**zgc:100918 (Ras-related protein rab7-like), Danio rerio**

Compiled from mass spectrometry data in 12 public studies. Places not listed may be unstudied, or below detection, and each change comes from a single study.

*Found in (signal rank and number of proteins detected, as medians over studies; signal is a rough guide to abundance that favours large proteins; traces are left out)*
• PAC2 cells; rank 570 of 6400 (1 study)
• liver; rank 830 of 5200 (1 study)
• eye; rank 620 of 2700 (1 study)
• testis; rank 500 of 1100 (1 study)
• embryo; rank 960 of 3800 (3 studies, 490 to 1100)
• atrium; rank 2000 of 5300 (1 study)
• ventricle; rank 2100 of 5000 (1 study)
• larval trunk; rank 2300 of 5700 (1 study)
• larva; rank 2700 of 6000 (1 study)
• sperm; rank 3000 of 4700 (1 study)

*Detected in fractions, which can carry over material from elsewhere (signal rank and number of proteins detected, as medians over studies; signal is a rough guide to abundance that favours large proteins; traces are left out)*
• retina photoreceptors, outer segments; rank 230 of 1000 (1 study)
• lens, nucleus; rank 370 of 1500 (1 study)
• lens, cortex; rank 390 of 1600 (1 study)